Proteome of untreated mouse Hepa1-6 hepatoma cells (1 to 242 of 7755)

Hepa1-6 is a mouse hepatoma cell line derived from a C57L mouse liver tumour, widely used as a liver cancer model. Untreated cells were lysed whole in RIPA buffer and their proteins measured by label-free data-independent acquisition mass spectrometry. They served as the control for a nanoparticle treatment study.

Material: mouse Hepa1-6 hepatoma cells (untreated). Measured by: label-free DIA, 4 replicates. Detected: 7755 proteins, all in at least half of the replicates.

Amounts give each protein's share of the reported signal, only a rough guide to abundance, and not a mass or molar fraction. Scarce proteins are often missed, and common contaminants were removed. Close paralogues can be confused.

H2bc14/H2bc9/H2bc18/… [P10854]: 3%; Actb [P60710]: 2.4%; Eef1a1 [P10126]: 1.8%; H4c1 [P62806]: 1.7%; H2ax [P27661]: 1.6%; Gapdh [P16858]: 1.3%; Tmsb10 [Q6ZWY8]: 1.1%; Hsp90ab1 [P11499]: 0.67%; Prdx4 [O08807]: 0.67%; Hspa8 [P63017]: 0.61%; Ubc [P0CG50]: 0.57%.
Aldoa [P05064]: 0.57%; Pgk1 [P09411]: 0.57%; Eno1 [P17182]: 0.55%; Ppia [P17742]: 0.53%; Tubb5 [P99024]: 0.5%; Ywhae [P62259]: 0.5%; Nme1 [P15532]: 0.48%; Hist2h2aa1 [Q6GSS7]: 0.47%; S100a6 [P14069]: 0.42%; Tuba1c [P68373]: 0.4%; Tubb6 [Q922F4]: 0.39%.
Ywhaz [P63101]: 0.38%; Pkm [P52480]: 0.38%; Lgals1 [P16045]: 0.36%; Prdx6 [O08709]: 0.35%; Ldha [P06151]: 0.35%; Hspe1 [Q64433]: 0.35%; Pfn1 [P62962]: 0.35%; Hspa5 [P20029]: 0.34%; Prdx1 [P35700]: 0.33%; Cfl1 [P18760]: 0.32%; Ncl [P09405]: 0.31%.
Mdh2 [P08249]: 0.31%; Tpi1 [P17751]: 0.3%; S100a10 [P08207]: 0.29%; H3c2 [P84228]: 0.28%; Mybbp1a [Q7TPV4]: 0.27%; Hspd1 [P63038]: 0.27%; Npm1 [Q61937]: 0.25%; Atp5f1b [P56480]: 0.25%; Krt8 [P11679]: 0.24%; Rplp2 [P99027]: 0.22%; Eif4a1 [P60843]: 0.22%.
Calm1/Calm2/Calm3 [P0DP26]: 0.22%; Cnpy4 [Q8BQ47]: 0.22%; Atp5f1a [Q03265]: 0.22%; Srpk1 [O70551]: 0.21%; Arhgdia [Q99PT1]: 0.21%; Krt18 [P05784]: 0.2%; Gstp1 [P19157]: 0.2%; Ankrd17 [Q99NH0]: 0.2%; Hsp90b1 [P08113]: 0.2%; Eif5a [P63242]: 0.2%; Eef1b [O70251]: 0.2%.
S100a11 [P50543]: 0.19%; Eef2 [P58252]: 0.19%; Eif3b [Q8JZQ9]: 0.19%; H2ac4/H2ac6/H2ac7/… [C0HKE1]: 0.19%; Akr1b1 [P45376]: 0.18%; Ptma [P26350]: 0.18%; Hnrnpab [Q99020]: 0.18%; Asns [Q61024]: 0.18%; Hint1 [P70349]: 0.18%; Tuba4a [P68368]: 0.18%; Tagln2 [Q9WVA4]: 0.18%.
Vcp [Q01853]: 0.18%; Nme2 [Q01768]: 0.18%; Rpl14 [Q9CR57]: 0.17%; Pgam1 [Q9DBJ1]: 0.17%; Ran [P62827]: 0.17%; Psmd11 [Q8BG32]: 0.17%; Hnrnpa1 [P49312]: 0.17%; Rpl12 [P35979]: 0.17%; Lgals3 [P16110]: 0.17%; Anxa5 [P48036]: 0.17%; Hsp90aa1 [P07901]: 0.17%.
Rps16 [P14131]: 0.17%; Phgdh [Q61753]: 0.17%; Gsto1 [O09131]: 0.17%; Rpl11 [Q9CXW4]: 0.17%; Tpt1 [P63028]: 0.17%; Rps28 [P62858]: 0.16%; Arf5 [P84084]: 0.16%; Aldh2 [P47738]: 0.16%; Hnrnpu [Q8VEK3]: 0.16%; Anxa2 [P07356]: 0.16%; Rps8 [P62242]: 0.16%.
Aldh1a1 [P24549]: 0.16%; Rpsa [P14206]: 0.16%; Rps3 [P62908]: 0.16%; Rpl4 [Q9D8E6]: 0.16%; Abcb6 [Q9DC29]: 0.15%; Txn [P10639]: 0.15%; Eef1g [Q9D8N0]: 0.15%; Cstb [Q62426]: 0.15%; Ugdh [O70475]: 0.15%; Rps23 [P62267]: 0.15%; Canx [P35564]: 0.15%.
Rps18 [P62270]: 0.14%; Slc25a3 [Q8VEM8]: 0.14%; Hmgb1 [P63158]: 0.14%; H1-2 [P15864]: 0.14%; P4hb [P09103]: 0.14%; Ahcy [P50247]: 0.14%; Phb2 [O35129]: 0.14%; Dstn [Q9R0P5]: 0.14%; Rps27l [Q6ZWY3]: 0.14%; Rplp1 [P47955]: 0.14%; Mif [P34884]: 0.14%.
Rpl27 [P61358]: 0.14%; Rack1 [P68040]: 0.14%; Swap70 [Q6A028]: 0.13%; Ywhag [P61982]: 0.13%; Cs [Q9CZU6]: 0.13%; Rpl28 [P41105]: 0.13%; Rplp0 [P14869]: 0.13%; Pebp1 [P70296]: 0.13%; Rpl38 [Q9JJI8]: 0.13%; Rps20 [P60867]: 0.13%; Rps24 [P62849]: 0.13%.
Rpl23 [P62830]: 0.13%; Rps4x [P62702]: 0.12%; Anxa3 [O35639]: 0.12%; Hnrnpa2b1 [O88569]: 0.12%; Rpl17 [Q9CPR4]: 0.12%; Serpinb6 [Q60854]: 0.12%; Msn [P26041]: 0.12%; Set [Q9EQU5]: 0.12%; Rps2 [P25444]: 0.12%; Hnrnpk [P61979]: 0.12%; Eif4a3 [Q91VC3]: 0.12%.
Rpl24 [Q8BP67]: 0.12%; Hnrnpa3 [Q8BG05]: 0.12%; Dbi [P31786]: 0.12%; Ddx5 [Q61656]: 0.11%; Calr [P14211]: 0.11%; Rpl23a [P62751]: 0.11%; Igfbp3 [P47878]: 0.11%; Rps15a [P62245]: 0.11%; Sco2 [Q8VCL2]: 0.11%; Rpl13 [P47963]: 0.11%; Lmnb2 [P21619]: 0.11%.
Rpl18 [P35980]: 0.11%; Vdac1 [Q60932]: 0.11%; Rpl7 [P14148]: 0.11%; Cdk1 [P11440]: 0.11%; Uggt1 [Q6P5E4]: 0.11%; Rpl7a [P12970]: 0.11%; Rbm3 [O89086]: 0.11%; Pcbp1 [P60335]: 0.11%; Pdia3 [P27773]: 0.11%; Fkbp1a [P26883]: 0.11%; Rps6 [P62754]: 0.11%.
H1-4 [P43274]: 0.11%; Arf2 [Q8BSL7]: 0.1%; Nap1l1 [P28656]: 0.1%; Rpl10a [P53026]: 0.1%; Rpl27a [P14115]: 0.1%; Pa2g4 [P50580]: 0.1%; Rps9 [Q6ZWN5]: 0.1%; Rpl15 [Q9CZM2]: 0.1%; Hspa9 [P38647]: 0.1%; Clip2 [Q9Z0H8]: 0.1%; Rps25 [P62852]: 0.1%.
Rps14 [P62264]: 0.099%; Rpl6 [P47911]: 0.098%; Got2 [P05202]: 0.097%; Myh9 [Q8VDD5]: 0.097%; Rab5c [P35278]: 0.096%; Tubb4a [Q9D6F9]: 0.096%; Flot1 [O08917]: 0.096%; Rpl21 [O09167]: 0.095%; Cct3 [P80318]: 0.094%; Lrrc59 [Q922Q8]: 0.093%; Arl2 [Q9D0J4]: 0.093%.
Ppp2r1a [Q76MZ3]: 0.092%; Rpl3 [P27659]: 0.09%; Cct2 [P80314]: 0.089%; Cct5 [P80316]: 0.089%; Rps3a [P97351]: 0.088%; Stip1 [Q60864]: 0.088%; Adk [P55264]: 0.088%; Pcna [P17918]: 0.088%; H1-1 [P43275]: 0.088%; Naca [P70670]: 0.087%; Anp32b [Q9EST5]: 0.086%.
Clic1 [Q9Z1Q5]: 0.085%; Actr2 [P61161]: 0.085%; Vdac2 [Q60930]: 0.084%; Hnrnph1 [O35737]: 0.084%; Anxa4 [P97429]: 0.084%; Pabpc1 [P29341]: 0.083%; Slc25a5 [P51881]: 0.083%; Pik3c2a [Q61194]: 0.083%; Tkt [P40142]: 0.082%; Esd [Q9R0P3]: 0.082%; Eef1d [P57776]: 0.081%.
Tpm3 [P21107]: 0.081%; Uck2 [Q99PM9]: 0.081%; Rab14 [Q91V41]: 0.08%; Cct6a [P80317]: 0.08%; Pcbp2 [Q61990]: 0.079%; Tns3 [Q5SSZ5]: 0.079%; Anxa1 [P10107]: 0.079%; Ugp2 [Q91ZJ5]: 0.078%; Rps7 [P62082]: 0.078%; Maoa [Q64133]: 0.077%; Rpl22 [P67984]: 0.077%.
Rpl13a [P19253]: 0.077%; Phb1 [P67778]: 0.077%; Rpl31 [P62900]: 0.077%; Atox1 [O08997]: 0.076%; Rpl5 [P47962]: 0.076%; Uba1 [Q02053]: 0.076%; Amacr [O09174]: 0.076%; Gpi [P06745]: 0.075%; Mdh1 [P14152]: 0.075%; Rpap3 [Q9D706]: 0.075%; Rpl30 [P62889]: 0.074%.
Rfc1 [P35601]: 0.074%; Aprt [P08030]: 0.074%; Rps19 [Q9CZX8]: 0.074%; Leo1 [Q5XJE5]: 0.073%; Mtco2 [P00405]: 0.072%; Xab2 [Q9DCD2]: 0.072%; Cct4 [P80315]: 0.072%; Ptbp1 [P17225]: 0.072%; Aldh18a1 [Q9Z110]: 0.071%; Cct8 [P42932]: 0.071%; Rps15 [P62843]: 0.07%.
Cltc [Q68FD5]: 0.069%; Cap1 [P40124]: 0.069%; Plec [Q9QXS1]: 0.068%; Myl6 [Q60605]: 0.068%; Ddx39a [Q8VDW0]: 0.068%; Rpl10 [Q6ZWV3]: 0.067%; Mtap [Q9CQ65]: 0.067%; Actn4 [P57780]: 0.067%; Rbp1 [Q00915]: 0.066%; Rpl36 [P47964]: 0.066%; Hnrnpc [Q9Z204]: 0.066%.

Histones, cytoplasmic actin, translation elongation factor, glycolytic enzymes and chaperones dominate the top of the list, as expected for proliferating cultured cells. Keratin 8, a simple-epithelium keratin typical of hepatocyte-derived cells, is among the most abundant proteins.